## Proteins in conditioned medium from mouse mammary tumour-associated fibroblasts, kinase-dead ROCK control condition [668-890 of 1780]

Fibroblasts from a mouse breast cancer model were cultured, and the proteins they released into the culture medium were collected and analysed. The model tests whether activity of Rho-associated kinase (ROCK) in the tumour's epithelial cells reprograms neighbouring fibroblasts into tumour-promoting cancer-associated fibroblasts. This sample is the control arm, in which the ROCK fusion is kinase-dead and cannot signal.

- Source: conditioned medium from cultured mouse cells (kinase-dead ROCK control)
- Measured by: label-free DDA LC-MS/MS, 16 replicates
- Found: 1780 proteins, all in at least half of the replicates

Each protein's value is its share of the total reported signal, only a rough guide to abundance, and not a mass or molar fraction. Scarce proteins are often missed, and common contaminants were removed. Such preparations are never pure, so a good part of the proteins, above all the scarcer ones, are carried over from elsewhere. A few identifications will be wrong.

- H2-K1 — 0.014%, known location: membrane
- Dynlrb1 — 0.014%, known location: cytoplasm and cytoskeleton
- Epcam — 0.014%, known location: lateral cell membrane and cell junction
- Ruvbl1 — 0.014%, known location: nucleus and nucleoplasm
- Nans — 0.014%, known location: cytoplasm
- Rcc2 — 0.014%, known location: nucleus and nucleolus
- Fah — 0.014%
- Snrpd3 — 0.014%, known location: cytoplasm and cytosol
- Psmd14 — 0.014%
- Pepd — 0.014%
- Nutf2 — 0.013%, known location: cytoplasm and cytosol
- Actr1b — 0.013%, known location: cytoplasm and cytoskeleton
- Eif1ax — 0.013%, known location: cytoplasm
- Lama5 — 0.013%, known location: secreted and extracellular space
- Rtcb — 0.013%, known location: nucleus and cytoplasm
- Naa15 — 0.013%, known location: cytoplasm and nucleus
- Pcna — 0.013%, known location: nucleus
- Blmh — 0.013%, known location: cytoplasm and cytoplasmic granule
- Map1b — 0.013%, known location: cytoplasm and cytoskeleton
- Impa1 — 0.013%, known location: cytoplasm
- B4galt1 — 0.013%, known location: Golgi and cell membrane
- Nsfl1c — 0.013%, known location: nucleus and Golgi
- Acsl4 — 0.013%, known location: mitochondrion and peroxisome
- Sdcbp — 0.013%, known location: cell junction and focal adhesion
- Man2b1 — 0.013%, known location: lysosome
- Ola1 — 0.013%, known location: cytoplasm and nucleus
- Prmt1 — 0.013%, known location: nucleus and nucleoplasm
- Col6a1 — 0.013%, known location: secreted and extracellular space
- Rcn3 — 0.013%, known location: endoplasmic reticulum
- Atp5f1a — 0.013%, known location: mitochondrion and cell membrane
- Cdc37 — 0.013%, known location: cytoplasm
- Uchl3/Uchl4 — 0.013%, known location: cytoplasm
- Gmfb — 0.013%
- Pak1 — 0.013%, known location: cytoplasm and cell junction
- Strap — 0.013%, known location: cytoplasm and nucleus
- Aplp2 — 0.013%, known location: cell membrane and nucleus
- Psmb3 — 0.013%, known location: cytoplasm and nucleus
- Tmod3 — 0.012%, known location: cytoplasm and cytoskeleton
- Tjp2 — 0.012%, known location: cell junction and adherens junction
- Apeh — 0.012%, known location: cytoplasm
- Mars1 — 0.012%, known location: cytoplasm and cytosol
- Adss2 — 0.012%, known location: cytoplasm and mitochondrion
- Csrp2 — 0.012%, known location: nucleus
- Eif3e — 0.012%, known location: cytoplasm and nucleus
- Ahsa1 — 0.012%, known location: cytoplasm and cytosol
- Ssb — 0.012%, known location: nucleus
- Trim28 — 0.012%, known location: nucleus
- Dsg2 — 0.012%, known location: cell membrane and cell junction
- Pak2 — 0.012%, known location: cytoplasm and nucleus
- Eif3f — 0.012%, known location: cytoplasm
- Ccbe1 — 0.012%, known location: secreted
- Eloc — 0.012%, known location: nucleus
- Gnb1 — 0.012%
- Hnrnpd — 0.012%, known location: nucleus and cytoplasm
- Psmb7 — 0.012%, known location: cytoplasm and nucleus
- Cx3cl1 — 0.012%, known location: cell membrane and secreted
- Uap1l1 — 0.012%
- Pdgfrl — 0.012%, known location: secreted
- Golm1 — 0.012%, known location: Golgi
- Sec23a — 0.012%, known location: cytoplasmic vesicle and copii-coated vesicle membrane
- Tnks1bp1 — 0.012%, known location: nucleus and cytoplasm
- Hmgb2 — 0.012%, known location: nucleus and chromosome
- Jpt2 — 0.012%, known location: cytoplasm and nucleus
- Hspa13 — 0.012%, known location: microsome and endoplasmic reticulum
- Dars1 — 0.011%, known location: cytoplasm
- Pfdn6 — 0.011%
- Psmd1 — 0.011%
- Gart — 0.011%
- Ext2 — 0.011%, known location: Golgi and endoplasmic reticulum
- Cbx3 — 0.011%, known location: nucleus
- Nectin2 — 0.011%, known location: cell membrane
- Pfdn2 — 0.011%, known location: nucleus and cytoplasm
- Pvr — 0.011%
- Gfus — 0.011%
- Psme1 — 0.011%
- Rpl32 — 0.011%, known location: cytoplasm
- Stmn1 — 0.011%, known location: cytoplasm and cytoskeleton
- Angptl2 — 0.011%, known location: secreted
- Pafah1b2 — 0.011%, known location: cytoplasm
- Adam10 — 0.011%, known location: cell membrane and Golgi
- Pea15 — 0.011%, known location: cytoplasm
- Ipo5 — 0.011%, known location: cytoplasm and nucleus
- Ugdh — 0.011%
- Snrnp200 — 0.011%, known location: nucleus
- Gusb — 0.011%, known location: lysosome and endoplasmic reticulum
- Tgm2 — 0.011%, known location: cytoplasm and cytosol
- Carhsp1 — 0.011%, known location: cytoplasm and p-body
- Psmd13 — 0.011%
- Adsl — 0.011%
- Srsf7 — 0.011%, known location: nucleus and cytoplasm
- Mmp14 — 0.011%, known location: cell membrane and melanosome
- G3bp2 — 0.011%, known location: cytoplasm and stress granule
- Farsb — 0.011%, known location: cytoplasm
- Erp29 — 0.01%, known location: endoplasmic reticulum and melanosome
- Grb2 — 0.01%, known location: nucleus and cytoplasm
- Glod4 — 0.01%, known location: mitochondrion
- Ap2a2 — 0.01%, known location: cell membrane and membrane
- Hsph1 — 0.01%, known location: cytoplasm and nucleus
- Ptpn11 — 0.01%, known location: cytoplasm
- Ptma — 0.01%, known location: nucleus
- Cycs — 0.01%, known location: mitochondrion
- Pcbp1 — 0.01%, known location: nucleus and cytoplasm
- Parva — 0.01%, known location: cell junction and focal adhesion
- Scpep1 — 0.01%, known location: secreted
- Pitpna — 0.01%, known location: cytoplasm and nucleus
- Cops2 — 0.01%, known location: cytoplasm and nucleus
- Rps27 — 0.01%, known location: cytoplasm and nucleus
- Rab1a — 0.01%, known location: Golgi and endoplasmic reticulum
- Tardbp — 0.01%, known location: nucleus and cytoplasm
- Ddt — 0.01%, known location: cytoplasm
- Gdf6 — 0.01%, known location: secreted
- Cd248 — 0.01%, known location: membrane
- Rpl30 — 0.01%, known location: cytoplasm
- Crabp2 — 0.0099%, known location: cytoplasm and endoplasmic reticulum
- Gmps — 0.0099%, known location: cytoplasm and cytosol
- Rbbp7 — 0.0099%, known location: nucleus
- Ptgfrn — 0.0098%, known location: endoplasmic reticulum and Golgi
- Dbn1 — 0.0097%, known location: cytoplasm and cell projection
- Anp32b — 0.0097%, known location: nucleus
- Eif4g1 — 0.0097%, known location: cytoplasm and nucleus
- Cope — 0.0096%, known location: cytoplasm and Golgi
- Lgmn — 0.0096%, known location: lysosome
- Gsr — 0.0096%, known location: mitochondrion and cytoplasm
- Ca2 — 0.0096%, known location: cytoplasm and cell membrane
- Eif3j2/Eif3j1 — 0.0095%, known location: cytoplasm
- Arhgdib — 0.0095%, known location: cytoplasm and cytosol
- Calm1 — 0.0095%
- Farsa — 0.0095%, known location: cytoplasm
- Snx2 — 0.0094%, known location: early endosome membrane and cell projection
- Nrdc — 0.0094%, known location: mitochondrion and cell projection
- Purb — 0.0094%, known location: nucleus
- Ddx17 — 0.0093%, known location: nucleus and nucleolus
- Anxa4 — 0.0093%, known location: zymogen granule membrane
- Ostf1 — 0.0093%, known location: cytoplasm
- Alcam — 0.0093%, known location: cell membrane and cell projection
- Ube2v1 — 0.0092%, known location: nucleus
- Bin1 — 0.0091%, known location: nucleus and cytoplasm
- Pacsin2 — 0.0091%, known location: cytoplasm and cytoskeleton
- Ppp2ca/Ppp2cb — 0.0091%, known location: cytoplasm and nucleus
- Tmpo — 0.0091%, known location: nucleus and chromosome
- Hmga1 — 0.0091%, known location: nucleus and chromosome
- Rnaset2b — 0.0091%
- Ilk — 0.0091%, known location: cell junction and focal adhesion
- Lima1 — 0.009%, known location: cytoplasm and cell junction
- Fus — 0.009%, known location: nucleus
- Oat — 0.009%, known location: mitochondrion
- Ptgr1 — 0.0089%, known location: cytoplasm
- Pura — 0.0089%, known location: nucleus
- Vps35 — 0.0089%, known location: cytoplasm and membrane
- Psmd6 — 0.0089%
- Tpd52 — 0.0089%
- Ap2m1 — 0.0088%, known location: cell membrane and membrane
- Prkar1a — 0.0088%, known location: cell membrane
- Aco1 — 0.0087%, known location: cytoplasm and cytosol
- Marcksl1 — 0.0087%, known location: cytoplasm and cytoskeleton
- Nmt1 — 0.0087%, known location: cytoplasm and cytosol
- Sulf1 — 0.0087%, known location: endoplasmic reticulum and Golgi
- Cbr1 — 0.0087%, known location: cytoplasm
- Eftud2 — 0.0086%, known location: nucleus
- Ruvbl2 — 0.0086%, known location: nucleus and nucleoplasm
- Rpl23 — 0.0086%, known location: cytoplasm
- Ddx5 — 0.0086%, known location: nucleus and nucleolus
- Mcam — 0.0085%, known location: membrane
- Mthfd1 — 0.0085%, known location: cytoplasm
- Myof — 0.0085%, known location: cell membrane and nucleus
- Hypk — 0.0084%, known location: nucleus and cytoplasm
- Mat2a — 0.0084%
- Psmd12 — 0.0084%
- Rab11a/Rab11b — 0.0084%, known location: cell membrane and endosome membrane
- Psph — 0.0083%, known location: cytoplasm and cytosol
- Vbp1 — 0.0083%, known location: cytoplasm and nucleus
- Sdc1 — 0.0083%, known location: membrane and secreted
- Isyna1 — 0.0083%, known location: cytoplasm
- Arpp19 — 0.0082%, known location: cytoplasm
- Snrpb/Snrpn — 0.0082%, known location: cytoplasm and cytosol
- Prpf19 — 0.0082%, known location: nucleus and nucleoplasm
- Dync1i2 — 0.0082%, known location: cytoplasm and cytoskeleton
- Asl — 0.0082%
- Gmppb — 0.0082%, known location: cytoplasm
- Wars1 — 0.0081%, known location: cytoplasm
- Mybbp1a — 0.008%, known location: nucleus and nucleolus
- Srsf1 — 0.008%, known location: cytoplasm and nucleus
- Ide — 0.008%, known location: cytoplasm and cytosol
- Psmd4 — 0.008%
- Kpna2 — 0.008%, known location: cytoplasm and nucleus
- Gsta4 — 0.0079%, known location: cytoplasm
- Pcmt1 — 0.0079%, known location: cytoplasm and cytosol
- Epb41l3 — 0.0079%, known location: cytoplasm and cytoskeleton
- Pfdn5 — 0.0079%, known location: nucleus
- Acat2 — 0.0079%, known location: cytoplasm and cytosol
- Dnm2 — 0.0079%, known location: cytoplasm and cytoskeleton
- Marcks — 0.0079%, known location: cell membrane and cytoplasm
- Cops4 — 0.0079%, known location: cytoplasm and nucleus
- Pdap1 — 0.0079%
- Procr — 0.0078%, known location: membrane
- Mmp10 — 0.0078%, known location: secreted and extracellular space
- Adh5 — 0.0078%, known location: cytoplasm
- Fh — 0.0077%, known location: mitochondrion and cytoplasm
- Lin7c — 0.0077%, known location: cell membrane and basolateral cell membrane
- Aldoc — 0.0076%
- Ccl2 — 0.0076%, known location: secreted
- Psmd5 — 0.0076%
- Minpp1 — 0.0076%, known location: endoplasmic reticulum and secreted
- Eif2s2 — 0.0076%, known location: cytoplasm and cytosol
- Ldhb — 0.0075%, known location: cytoplasm and mitochondrion
- U2af2 — 0.0075%, known location: nucleus
- Rpl29 — 0.0075%, known location: cytoplasm
- Itgav — 0.0075%, known location: cell membrane and cell junction
- Msln — 0.0074%, known location: cell membrane and Golgi
- Tuba4a/Tuba8 — 0.0074%, known location: cytoplasm and cytoskeleton
- Creg1 — 0.0074%, known location: secreted
- Efemp2 — 0.0074%, known location: secreted and extracellular space
- Adam17 — 0.0074%, known location: cell membrane and secreted
- Gnai2 — 0.0074%, known location: cytoplasm and cytoskeleton
- Anp32a — 0.0074%, known location: nucleus and cytoplasm
- Atp6ap2 — 0.0073%, known location: endoplasmic reticulum and lysosome
- Cilp — 0.0073%, known location: secreted and extracellular space
- Rpl22l1 — 0.0072%
- Tln2 — 0.0072%, known location: cytoplasm and cell junction
- Rpl28 — 0.0072%, known location: cytoplasm
- Dctn1 — 0.0071%, known location: cytoplasm and cytoskeleton
- Sae1 — 0.0071%, known location: nucleus
- Gstm2 — 0.0071%, known location: cytoplasm